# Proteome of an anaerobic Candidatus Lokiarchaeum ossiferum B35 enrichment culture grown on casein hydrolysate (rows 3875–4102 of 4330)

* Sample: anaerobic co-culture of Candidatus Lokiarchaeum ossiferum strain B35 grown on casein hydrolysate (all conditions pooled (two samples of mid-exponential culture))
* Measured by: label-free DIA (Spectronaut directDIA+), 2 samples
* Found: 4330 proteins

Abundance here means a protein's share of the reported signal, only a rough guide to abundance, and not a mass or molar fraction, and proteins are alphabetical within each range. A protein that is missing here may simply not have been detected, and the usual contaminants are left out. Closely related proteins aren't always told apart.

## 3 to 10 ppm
gene	protein name
BGHNGLKD01272	hypothetical protein
BGHNGLKD01640	SsrA-binding protein
BGHNGLKD02054	Replicative DNA helicase
BGHNGLKD02231	Adaptive-response sensory-kinase SasA
BGHNGLKD03284	Exodeoxyribonuclease 7 small subunit
DGCBBPAI00018	hypothetical protein
DGCBBPAI00206	Hydrogenase 2 maturation protease
DGCBBPAI00212	Glutamate--tRNA ligase
DGCBBPAI00336	hypothetical protein
DGCBBPAI00343	3-oxoacyl-[acyl-carrier-protein] synthase 1
DGCBBPAI00349	Outer-membrane lipoprotein carrier protein
DGCBBPAI00381	hypothetical protein
DGCBBPAI00382	Transcriptional regulatory protein ZraR
DGCBBPAI00492	Solvent efflux pump periplasmic linker SrpA
DGCBBPAI00537	hypothetical protein
DGCBBPAI00592	hypothetical protein
DGCBBPAI00611	Membrane-bound lytic murein transglycosylase F
DGCBBPAI00706	3',5'-cyclic adenosine monophosphate phosphodiesterase CpdA
DGCBBPAI00739	hypothetical protein
DGCBBPAI00756	hypothetical protein
DGCBBPAI00842	Multidrug resistance protein MdtA
DGCBBPAI00912	hypothetical protein
DGCBBPAI00915	hypothetical protein
DGCBBPAI01065	hypothetical protein
DGCBBPAI01225	RecBCD enzyme subunit RecB
DGCBBPAI01290	Pyrophosphatase PpaX
DGCBBPAI01359	hypothetical protein
DGCBBPAI01404	hypothetical protein
DGCBBPAI01510	hypothetical protein
DGCBBPAI01539	putative protein
DGCBBPAI01572	N-(5'-phosphoribosyl)anthranilate isomerase
DGCBBPAI01665	putative FAD-linked oxidoreductase
DGCBBPAI01736	NADPH-dependent oxidoreductase
DGCBBPAI01824	hypothetical protein
DGCBBPAI01825	D-glycerate 2-kinase
DGCBBPAI01977	GTP 3',8-cyclase
DGCBBPAI01987	Serine/threonine-protein kinase BtrW
DGCBBPAI02048	hypothetical protein
DGCBBPAI02103	Competence protein ComM
DGCBBPAI02122	UvrABC system protein C
DGCBBPAI02213	Regulatory protein AtoC
DGCBBPAI02349	hypothetical protein
DGCBBPAI02466	Sensor histidine kinase RcsC
DGCBBPAI02495	hypothetical protein
DGCBBPAI02559	hypothetical protein
DGCBBPAI02561	HTH-type transcriptional repressor RspR
DGCBBPAI02587	hypothetical protein
DGCBBPAI02671	hypothetical protein
DGCBBPAI02703	hypothetical protein
DGCBBPAI02748	7-cyano-7-deazaguanine synthase
DGCBBPAI02776	hypothetical protein
DGCBBPAI02909	Sensor histidine kinase RcsC
DGCBBPAI02938	Flagellar biosynthetic protein FlhB
DGCBBPAI02973	IS3 family transposase ISDde3
DGCBBPAI02985	Ferredoxin--NADP reductase
DGCBBPAI02996	hypothetical protein
DGCBBPAI03033	hypothetical protein
DGCBBPAI03122	hypothetical protein
DGCBBPAI03152	Phosphate import ATP-binding protein PstB 3
DGCBBPAI03179	hypothetical protein
DGCBBPAI03286	Regulatory protein AtoC
GNAMCCOK00027	hypothetical protein
GNAMCCOK00042	hypothetical protein
GNAMCCOK00064	hypothetical protein
GNAMCCOK00071	hypothetical protein
GNAMCCOK00086	Acetate--CoA ligase
GNAMCCOK00106	2-succinyl-6-hydroxy-2,4-cyclohexadiene-1-carboxylate synthase
GNAMCCOK00185	hypothetical protein
GNAMCCOK00222	hypothetical protein
GNAMCCOK00254	hypothetical protein
GNAMCCOK00256	hypothetical protein
GNAMCCOK00265	hypothetical protein
GNAMCCOK00275	hypothetical protein
GNAMCCOK00294	Glyceraldehyde 3-phosphate phosphatase
GNAMCCOK00401	Choline trimethylamine-lyase
GNAMCCOK00405	Chemotaxis protein CheY
GNAMCCOK00407	hypothetical protein
GNAMCCOK00410	hypothetical protein
GNAMCCOK00412	hypothetical protein
GNAMCCOK00445	hypothetical protein
GNAMCCOK00456	hypothetical protein
GNAMCCOK00483	hypothetical protein
GNAMCCOK00509	hypothetical protein
GNAMCCOK00530	hypothetical protein
GNAMCCOK00569	hypothetical protein
GNAMCCOK00583	hypothetical protein
GNAMCCOK00616	hypothetical protein
GNAMCCOK00656	Alanine dehydrogenase
GNAMCCOK00661	hypothetical protein
GNAMCCOK00675	Glutamyl-tRNA(Gln) amidotransferase subunit D
GNAMCCOK00764	RNA polymerase-associated protein RapA
GNAMCCOK00776	Uronate isomerase
GNAMCCOK00787	hypothetical protein
GNAMCCOK00868	Protein-glutamate methylesterase/protein-glutamine glutaminase
GNAMCCOK00878	7,8-dihydropterin-6-methyl-4-(beta-D-ribofuranosyl)-aminobenzene-5'-phosphate synthase
GNAMCCOK00893	hypothetical protein
GNAMCCOK00903	Aspartate racemase
GNAMCCOK00907	hypothetical protein
GNAMCCOK00964	hypothetical protein
GNAMCCOK00987	Chemoreceptor glutamine deamidase CheD
GNAMCCOK01115	Beta-galactosidase
GNAMCCOK01246	hypothetical protein
GNAMCCOK01268	hypothetical protein
GNAMCCOK01344	Digeranylgeranylglycerophospholipid reductase
GNAMCCOK01360	Ribonuclease Z
GNAMCCOK01417	Putative L(+)-tartrate dehydratase subunit beta
GNAMCCOK01561	hypothetical protein
GNAMCCOK01576	hypothetical protein
GNAMCCOK01627	hypothetical protein
GNAMCCOK01716	Photosystem I assembly protein Ycf3
GNAMCCOK01763	hypothetical protein
GNAMCCOK01781	hypothetical protein
GNAMCCOK01783	hypothetical protein
GNAMCCOK01792	hypothetical protein
GNAMCCOK01795	hypothetical protein
GNAMCCOK01796	Mycothiol acetyltransferase
GNAMCCOK01812	hypothetical protein
GNAMCCOK01844	hypothetical protein
GNAMCCOK01877	hypothetical protein
GNAMCCOK01900	hypothetical protein
GNAMCCOK01914	hypothetical protein
GNAMCCOK01920	D-aminopeptidase
GNAMCCOK01993	putative aspartokinase
GNAMCCOK02004	hypothetical protein
GNAMCCOK02016	Ribosomal RNA small subunit methyltransferase B
GNAMCCOK02032	hypothetical protein
GNAMCCOK02034	Sensor histidine kinase RcsC
GNAMCCOK02043	hypothetical protein
GNAMCCOK02093	hypothetical protein
GNAMCCOK02113	hypothetical protein
GNAMCCOK02115	hypothetical protein
GNAMCCOK02139	hypothetical protein
GNAMCCOK02147	HTH-type transcriptional regulator MalT
GNAMCCOK02165	hypothetical protein
GNAMCCOK02196	hypothetical protein
GNAMCCOK02223	hypothetical protein
GNAMCCOK02243	GTP 3',8-cyclase
GNAMCCOK02290	GTP 3',8-cyclase
GNAMCCOK02328	hypothetical protein
GNAMCCOK02334	hypothetical protein
GNAMCCOK02337	Glutamine--fructose-6-phosphate aminotransferase [isomerizing]
GNAMCCOK02366	hypothetical protein
GNAMCCOK02396	hypothetical protein
GNAMCCOK02472	hypothetical protein
GNAMCCOK02482	hypothetical protein
GNAMCCOK02506	hypothetical protein
GNAMCCOK02513	2,5-dioxopentanoate dehydrogenase
GNAMCCOK02532	hypothetical protein
GNAMCCOK02537	hypothetical protein
GNAMCCOK02555	hypothetical protein
GNAMCCOK02559	hypothetical protein
GNAMCCOK02638	ATP-dependent DNA helicase Rep
GNAMCCOK02709	hypothetical protein
GNAMCCOK02842	hypothetical protein
GNAMCCOK02852	hypothetical protein
GNAMCCOK02902	Bifunctional F420 biosynthesis protein FbiB
GNAMCCOK02912	hypothetical protein
GNAMCCOK02930	hypothetical protein
GNAMCCOK02947	hypothetical protein
GNAMCCOK02967	Release factor glutamine methyltransferase
GNAMCCOK02968	putative ribosomal RNA small subunit methyltransferase A
GNAMCCOK03038	Methanogen homoaconitase small subunit
GNAMCCOK03086	hypothetical protein
GNAMCCOK03091	Glycerate 2-kinase
GNAMCCOK03103	Vitamin B12 import ATP-binding protein BtuD
GNAMCCOK03158	hypothetical protein
GNAMCCOK03178	hypothetical protein
GNAMCCOK03217	hypothetical protein
GNAMCCOK03247	Inositol 2-dehydrogenase/D-chiro-inositol 3-dehydrogenase
GNAMCCOK03330	hypothetical protein
GNAMCCOK03347	hypothetical protein
GNAMCCOK03461	hypothetical protein
GNAMCCOK03480	NAD-dependent alcohol dehydrogenase
GNAMCCOK03482	hypothetical protein
GNAMCCOK03493	Modification methylase MjaV
GNAMCCOK03529	Calcium-gated potassium channel MthK
GNAMCCOK03616	Ribosomal RNA large subunit methyltransferase E
GNAMCCOK03632	hypothetical protein
GNAMCCOK03660	hypothetical protein
GNAMCCOK03679	HMP-PP phosphatase
GNAMCCOK03814	hypothetical protein
GNAMCCOK03825	hypothetical protein
GNAMCCOK03834	hypothetical protein
GNAMCCOK03837	Peptide methionine sulfoxide reductase MsrB
GNAMCCOK03839	hypothetical protein
GNAMCCOK03868	hypothetical protein
GNAMCCOK03908	hypothetical protein
GNAMCCOK03919	Chemotaxis protein CheY
GNAMCCOK03922	Imidazolonepropionase
GNAMCCOK03923	hypothetical protein
GNAMCCOK03972	Acetyltransferase YpeA
GNAMCCOK04013	hypothetical protein
GNAMCCOK04020	hypothetical protein
GNAMCCOK04036	hypothetical protein
GNAMCCOK04049	Adaptive-response sensory-kinase SasA
GNAMCCOK04052	Methylated-DNA--protein-cysteine methyltransferase
GNAMCCOK04145	hypothetical protein
GNAMCCOK04148	hypothetical protein
GNAMCCOK04172	hypothetical protein
GNAMCCOK04250	GTP cyclohydrolase 1
GNAMCCOK04282	FAD synthase
GNAMCCOK04285	hypothetical protein
GNAMCCOK04300	hypothetical protein
GNAMCCOK04303	hypothetical protein
GNAMCCOK04374	hypothetical protein
GNAMCCOK04382	hypothetical protein
GNAMCCOK04417	DNA polymerase IV
GNAMCCOK04424	Phosphoglycolate phosphatase
GNAMCCOK04486	hypothetical protein
GNAMCCOK04606	hypothetical protein
GNAMCCOK04641	hypothetical protein
GNAMCCOK04733	Protein translation factor SUI1
GNAMCCOK04760	hypothetical protein
GNAMCCOK04849	hypothetical protein
GNAMCCOK04876	hypothetical protein
GNAMCCOK04987	Vitamin B12 import ATP-binding protein BtuD
GNAMCCOK05020	hypothetical protein
GNAMCCOK05040	hypothetical protein
GNAMCCOK05062	hypothetical protein
GNAMCCOK05081	hypothetical protein
GNAMCCOK05094	hypothetical protein
GNAMCCOK05095	ATP-dependent RecD-like DNA helicase
GNAMCCOK05099	hypothetical protein
GNAMCCOK05135	hypothetical protein
GNAMCCOK05138	hypothetical protein
GNAMCCOK05145	hypothetical protein
GNAMCCOK05157	hypothetical protein
LHKIENME00561	hypothetical protein